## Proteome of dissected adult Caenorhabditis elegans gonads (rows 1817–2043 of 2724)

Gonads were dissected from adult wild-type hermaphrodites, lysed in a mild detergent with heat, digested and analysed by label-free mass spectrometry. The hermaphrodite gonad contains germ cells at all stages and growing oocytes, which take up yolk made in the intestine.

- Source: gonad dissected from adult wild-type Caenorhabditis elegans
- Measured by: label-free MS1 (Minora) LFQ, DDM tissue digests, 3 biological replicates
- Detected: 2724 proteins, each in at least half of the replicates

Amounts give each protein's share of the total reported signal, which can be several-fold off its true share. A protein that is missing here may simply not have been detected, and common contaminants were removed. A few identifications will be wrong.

RNA interference promoting factor (rde-4): 19 ppm; Glutathione S-transferase 4 (gst-4): 19 ppm, found in 2 of 3; Cytidine deaminase (cdd-1): 19 ppm, found in 2 of 3; Protein transport protein Sec61 subunit gamma (sec-61.G): 19 ppm; Probable splicing factor, arginine/serine-rich 4 (rsp-4): 19 ppm; UPF0587 protein F46B6.12 (F46B6.12): 19 ppm, found in 2 of 3; Ubiquitin fusion degradation protein 1 homolog (ufd-1): 18 ppm; Nuclear cap-binding protein subunit 2 (ncbp-2): 18 ppm; Probable very-long-chain enoyl-CoA reductase art-1 (art-1): 18 ppm; Protein NDRG3 (CELE_Y48G10A.3): 18 ppm; ABC Transporter, Mitochondrial (abtm-1): 18 ppm; SCAVenger receptor (CD36 family) related (scav-3): 18 ppm; Lipase_3 domain-containing protein (CELE_T21H3.1): 18 ppm; E3 SUMO-protein ligase NSE2 (CELE_ZK1248.11): 18 ppm; CMP/dCMP-type deaminase domain-containing protein (CELE_Y48A6B.7): 18 ppm, found in 2 of 3; RNA helicase (sacy-1): 18 ppm; Dystroglycan 1 (dgn-1): 18 ppm; GLTP domain-containing protein (CELE_Y82E9BR.14): 18 ppm; Transmembrane protein 242 (CELE_F28D9.4): 18 ppm; RAB family (rab-8): 18 ppm; Transthyretin-like protein 2 (ttr-2): 18 ppm; Copper transport protein (CELE_F27C1.2): 18 ppm; TransThyretin-Related family domain (ttr-31): 18 ppm, found in 2 of 3; Glycogen synthase kinase-3 (gsk-3): 18 ppm; Nipped-B-like protein scc-2 (scc-2): 18 ppm; Mitochondrial Ribosomal Protein, Large (mrpl-21): 18 ppm; Protein DDI1 homolog 1 (ddi-1): 18 ppm; BUD13 homolog (bud-13): 18 ppm; Long chain fatty acid elongase 1 (elo-1): 18 ppm; MFS domain-containing protein (C42C1.8): 18 ppm.
Host cell factor homolog hcf-1 (hcf-1): 18 ppm; PX domain-containing protein (snx-6): 17 ppm, found in 2 of 3; Mitochondrial import inner membrane translocase subunit Tim10B (tin-9.2): 17 ppm; Putative pyrroline-5-carboxylate reductase 4 (pycr-4): 17 ppm, found in 2 of 3; RNA Polymerase, Class III (C) (rpc-25): 17 ppm; UPF0046 protein K07C11.7 (K07C11.7): 17 ppm, found in 2 of 3; Putative NipSnap protein K02D10.1 (K02D10.1): 17 ppm; Cyclin-dependent kinase 11.1 (cdk-11.1): 17 ppm; Lysine ketoglutarate reductase (aass-1): 17 ppm; WD_REPEATS_REGION domain-containing protein (CELE_Y111B2A.12): 17 ppm; YKT6 (Yeast v-SNARE) homolog (ykt-6): 17 ppm; Muscle EXcess (mex-3): 17 ppm, found in 2 of 3; MItoGuArdin homolog (miga-1): 17 ppm; Cytochrome c oxidase assembly protein COX20, mitochondrial (C26B2.7): 17 ppm; Importin N-terminal domain-containing protein (imb-2): 17 ppm, found in 2 of 3; RRM domain-containing protein (ztf-4): 17 ppm; Regulator of nonsense transcripts 1 (smg-2): 17 ppm; DEK_C domain-containing protein (CELE_F54D11.4): 17 ppm; Fatty acid-binding protein homolog 4 (lbp-4): 17 ppm, found in 2 of 3; Glutathione S-Transferase (gst-28): 17 ppm, found in 2 of 3; Ubiquitin-like protease 2 (ulp-2): 17 ppm; N-acetyltransferase domain-containing protein (natb-1): 17 ppm; Reelin domain-containing protein (C23H5.8): 17 ppm; ATP-dependent Clp protease proteolytic subunit 1, mitochondrial (clpp-1): 17 ppm; Cytochrome OXidase assembly protein (cox-5b): 17 ppm; NADH dehydrogenase [ubiquinone] 1 beta subcomplex subunit 5, mitochondrial (C25H3.9): 17 ppm; Pre-mRNA-splicing factor SPF27 (bcas-2): 17 ppm; Ubiquitin fusion degradation protein 3 homolog (ufd-3): 17 ppm, found in 2 of 3; COP9 signalosome complex subunit 2 (csn-2): 17 ppm, found in 2 of 3; Adr-2-binding protein 1 (adbp-1): 17 ppm.
Transcription initiation factor IIB (ttb-1): 17 ppm; Enoyl-CoA Hydratase (ech-2): 17 ppm; Phospholipase A2 (CELE_F35C11.5): 17 ppm; Conserved plasma membrane protein (C14B1.2): 17 ppm; LDL receptor repeat-containing protein egg-1 (egg-1): 17 ppm; S-methyl-5'-thioadenosine phosphorylase (B0228.7): 17 ppm, found in 2 of 3; 39S ribosomal protein L52, mitochondrial (CELE_Y95D11A.1): 17 ppm; Uncharacterized protein ZC262.2 (ZC262.2): 17 ppm; EF-hand domain-containing protein (CELE_F55A11.1): 17 ppm; HORMA domain-containing protein (htp-2): 17 ppm; Zinc phosphodiesterase ELAC protein 2 homolog (hoe-1): 16 ppm; E3 ubiquitin-protein ligase UBR7 (CELE_Y48G10A.2): 16 ppm; Structural maintenance of chromosomes protein 5 (smc-5): 16 ppm; Nucleoporin ndc-1 (npp-22): 16 ppm; SFM domain-containing protein (prp-4): 16 ppm; DeHydrogenases, Short chain (dhs-22): 16 ppm, found in 2 of 3; Histone H1.2 (hil-2): 16 ppm; Mitochondrial Ribosomal Protein, Small (mrps-18b): 16 ppm; Ubiquitin Specific Protease (usp-39): 16 ppm; ShKT domain-containing protein (CELE_F25E2.2): 16 ppm, found in 2 of 3; Queuine tRNA-ribosyltransferase accessory subunit 2 (tgt-2): 16 ppm, found in 2 of 3; Tetratricopeptide repeat-containing protein trd-1 (trd-1): 16 ppm, found in 2 of 3; PABS domain-containing protein (spds-1): 16 ppm, found in 2 of 3; Elongator complex protein 3 (elpc-3): 16 ppm; Uncharacterized protein (CELE_R07E5.7): 16 ppm; Glutathione S-Transferase (gst-38): 16 ppm, found in 2 of 3; Ribosomal RNA-processing protein 40 (exos-3): 16 ppm; Glucosidase 2 subunit beta (CELE_ZK1307.8): 16 ppm; CTD small phosphatase-like protein 1 (scpl-1): 16 ppm; C-type lectin domain-containing protein (clec-150): 16 ppm, found in 2 of 3.
Peptidyl-prolyl cis-trans isomerase 9 (cyn-9): 16 ppm; Pre-mRNA-splicing factor CWC22 homolog (let-858): 16 ppm; Folate-like transporter 2 (folt-2): 16 ppm, found in 2 of 3; DZF domain-containing protein (CELE_R11H6.5): 16 ppm; dolichyl-phosphate beta-glucosyltransferase (algn-5): 16 ppm; PseudoU_synth_1 domain-containing protein (pus-1): 16 ppm; Peroxiredoxin-like 2 activated in M-CSF stimulated monocytes (CELE_R53.5): 16 ppm; Polypeptide N-acetylgalactosaminyltransferase 3 (gly-3): 16 ppm; Probable mannose-6-phosphate isomerase (ZK632.4): 16 ppm, found in 2 of 3; DLH domain-containing protein (CELE_D1022.4): 16 ppm, found in 2 of 3; Glycogenin-1 (gyg-1): 15 ppm, found in 2 of 3; DUF4476 domain-containing protein (CELE_R148.3): 15 ppm; Uncharacterized protein (C01G8.1): 15 ppm; Ubiquinone biosynthesis O-methyltransferase, mitochondrial (coq-3): 15 ppm; Multidrug resistance protein mrp-7 (mrp-7): 15 ppm; ER membrane protein complex subunit 10 (CELE_Y43F8C.7): 15 ppm; peptidylprolyl isomerase (fkb-5): 15 ppm, found in 2 of 3; Uncharacterized protein ZK512.7 (ZK512.7): 15 ppm, found in 2 of 3; Protein clpf-1 (clpf-1): 15 ppm; Thyroid receptor-interacting protein 11 (syp-6): 15 ppm; PID domain-containing protein (dab-1): 15 ppm; Flap endonuclease 1 (crn-1): 15 ppm; Methionine aminopeptidase (map-1): 15 ppm; NRD (Yeast Nuclear pre-mRNA Down-regulation) homolog (nrd-1): 15 ppm; isoleucine--tRNA ligase (iars-2): 15 ppm, found in 2 of 3; Doa4-Independent Degradation, homologous to yeast Did2 (did-2): 15 ppm, found in 2 of 3; Uncharacterized protein C06E1.9 (C06E1.9): 15 ppm; RRM domain-containing protein (rbmx-2): 15 ppm; DNA-directed RNA polymerase subunit beta (rpc-2): 15 ppm; Putative peroxisomal biogenesis factor 19 (prx-19): 15 ppm, found in 2 of 3.
MFS domain-containing protein (mct-6): 15 ppm; DNA_MISMATCH_REPAIR_2 domain-containing protein (msh-2): 15 ppm; MercaptoPyruvate SulfurTransferase homolog (mpst-3): 15 ppm, found in 2 of 3; Microtubule-Associated Protein Homolog (maph-1.3): 15 ppm; Histone H3.3-like type 2 (his-74): 15 ppm; Uncharacterized protein B0416.5 (B0416.5): 15 ppm; V-type proton ATPase 16 kDa proteolipid subunit c 1 (vha-1): 15 ppm; Protein jagunal homolog (K05C4.2): 15 ppm; Chondroitin sulfate synthase mig-22 (mig-22): 15 ppm; RTP1_C1 domain-containing protein (ekl-6): 14 ppm; Mitochondrial Ribosomal Protein, Large (mrpl-55): 14 ppm; Signal recognition particle receptor subunit beta (CELE_R186.3): 14 ppm; Phosphatidylinositol-binding clathrin assembly protein unc-11 (unc-11): 14 ppm; TOG domain-containing protein (CELE_F54A3.2): 14 ppm; DUF155 domain-containing protein (CELE_ZK1010.2): 14 ppm; BolA family protein (CELE_T12D8.10): 14 ppm, found in 2 of 3; Ankyrin_rpt-contain_dom domain-containing protein (CELE_F40G9.17): 14 ppm; Branchpoint-bridging protein (sfa-1): 14 ppm; Cullin-3 (cul-3): 14 ppm; J domain-containing protein (dnj-23): 14 ppm; Probable manganese-transporting ATPase catp-8 (catp-8): 14 ppm; Kinesin like protein (klp-16): 14 ppm, found in 2 of 3; Translocation protein SEC62 (C18E9.2): 14 ppm; SHSP domain-containing protein (hsp-17): 14 ppm, found in 2 of 3; Cell division cycle protein 23 homolog (mat-3): 14 ppm; Uncharacterized protein ZK1320.3 (ZK1320.3): 14 ppm; Protein CLASP-2 (cls-2): 14 ppm; Glutaredoxin domain-containing protein (glrx-22): 14 ppm; Ovule protein (CELE_F54C9.3): 14 ppm, found in 2 of 3; WD_REPEATS_REGION domain-containing protein (snrp-40.2): 14 ppm.
Serine/threonine-protein kinase VRK1 (vrk-1): 14 ppm; FAM172 family protein homolog Y75B8A.31 (Y75B8A.31): 14 ppm, found in 2 of 3; Phosphatidylserine synthase (pssy-2): 14 ppm; PARN (Poly(A)-specific RiboNuclease) homolog (parn-2): 14 ppm; Chromosome segregation and cytokinesis defective protein 1 (csc-1): 14 ppm; Transmembrane protein (tag-280): 14 ppm; Uncharacterized protein B0035.15 (B0035.15): 14 ppm; ATP-dependent RNA helicase glh-3 (glh-3): 14 ppm; Mitochondrial import inner membrane translocase subunit TIM14 (dnj-21): 14 ppm; Delta(12) fatty acid desaturase fat-2 (fat-2): 14 ppm, found in 2 of 3; Collagen alpha-2(IV) chain (let-2): 14 ppm; Pre-mRNA-splicing factor SLU7 (sluh-7): 14 ppm; Skp1-related protein (skr-3): 14 ppm, found in 2 of 3; Uncharacterized protein (CELE_Y39B6A.42): 14 ppm; Peptidase A1 domain-containing protein (asp-14): 14 ppm; Beta-lactamase-like protein 2 homolog (Y53F4B.39): 14 ppm; Mitochondrial methylmalonyl-CoA epimerase (mce-1): 14 ppm; Fe2OG dioxygenase domain-containing protein (B0564.2): 14 ppm; Dynamin (dyn-1): 14 ppm, found in 2 of 3; Catechol-O-MethylTransferase family (comt-3): 14 ppm, found in 2 of 3; PUM-HD domain-containing protein (puf-11): 14 ppm; Protein transport protein SEC23 (sec-23): 13 ppm, found in 2 of 3; P-type domain-containing protein (aagr-2): 13 ppm; vesicle-fusing ATPase (vps-4): 13 ppm, found in 2 of 3; Peptidyl-prolyl cis-trans isomerase 10 (cyn-10): 13 ppm; Uncharacterized protein (C17G1.2): 13 ppm; DNA-directed RNA polymerase III subunit (CELE_Y47G6A.9): 13 ppm; CAAX prenyl protease 1 homolog (fce-1): 13 ppm; Zinc finger protein mex-6 (mex-6): 13 ppm; Protein dhs-3 (dhs-3): 13 ppm, found in 2 of 3.
EKC/KEOPS complex subunit TPRKB (CELE_W03F8.4): 13 ppm; Cullin-1 (cul-1): 13 ppm; Uncharacterized protein F10E9.4 (F10E9.4): 13 ppm; Semialdhyde_dh domain-containing protein (C33F10.14): 13 ppm; Lariat debranching enzyme (dbr-1): 13 ppm; Heme Responsive protein (hrg-10): 13 ppm, found in 2 of 3; Sidoreflexin (sfxn-1.5): 13 ppm; Complex I-B12 (CELE_Y38E10A.24): 13 ppm; Probable prefoldin subunit 4 (pfd-4): 13 ppm, found in 2 of 3; COP9 signalosome complex subunit 5 (csn-5): 13 ppm; Probable mitochondrial pyruvate carrier 1 (mpc-1): 13 ppm; Conserved Edge Expressed protein (cee-1): 13 ppm, found in 2 of 3; Sphingosine-1-phosphate lyase (spl-1): 13 ppm; AT hook Transcription Factor family (attf-6): 13 ppm; AP complex subunit beta (apb-1): 13 ppm; VWFA domain-containing protein (CELE_T14B4.3): 13 ppm; ASC-1 (trip-4): 13 ppm; Tubulin-specific chaperone A (tbca-1): 13 ppm; Serine/threonine-protein phosphatase 4 catalytic subunit 1 (pph-4.1): 13 ppm; Lysosomal cobalamin transporter (CELE_Y87G2A.13): 13 ppm; Tubulin alpha chain (tba-7): 13 ppm, found in 2 of 3; Deoxynucleoside triphosphate triphosphohydrolase sahd-1 (sahd-1): 13 ppm, found in 2 of 3; Kinesin-like protein (klp-7): 13 ppm; Fatty Acid CoA Synthetase family (acs-11): 12 ppm, found in 2 of 3; PPIase cyclophilin-type domain-containing protein (cyn-15): 12 ppm; Kinesin-like protein (bmk-1): 12 ppm; Integrin beta pat-3 (pat-3): 12 ppm; ANK_REP_REGION domain-containing protein (CELE_F45F2.10): 12 ppm; Phosphatidate cytidylyltransferase, mitochondrial (Y71F9B.2): 12 ppm; GPN-loop GTPase 3 (CELE_Y75B8A.14): 12 ppm, found in 2 of 3.
L-xylulose reductase (dhs-21): 12 ppm, found in 2 of 3; Survival motor neuron protein (smn-1): 12 ppm; DnaJ homolog dnj-10 (dnj-10): 12 ppm; C.Elegans Chromodomain protein (cec-7): 12 ppm; Uncharacterized protein F36G3.2 (F36G3.2): 12 ppm, found in 2 of 3; Sulfatase domain-containing protein (CELE_Y41E3.1): 12 ppm; Cytochrome b5 heme-binding domain-containing protein (cytb-5.1): 12 ppm, found in 2 of 3; Synaptonemal complex protein 3 (syp-3): 12 ppm; NAM-associated domain-containing protein (CELE_D2005.7): 12 ppm; Protein NATD1 (CELE_ZK1098.11): 12 ppm, found in 2 of 3; Probable galaptin lec-8 (lec-8): 12 ppm, found in 2 of 3; DreBriN 1/DreBriN-like (Where Drebrin is from Developmentally REgulated BRaIN protein) family homolog (dbn-1): 12 ppm; Putative metalloproteinase inhibitor tag-225 (tag-225): 12 ppm, found in 2 of 3; DeHydrogenases, Short chain (CELE_Y47G6A.21): 12 ppm, found in 2 of 3; Glycine cleavage system H protein (gcsh-2): 12 ppm, found in 2 of 3; Spliceosome-associated protein CWC15 homolog (cwc-15): 12 ppm; CCA tRNA nucleotidyltransferase 1, mitochondrial (hpo-31): 12 ppm.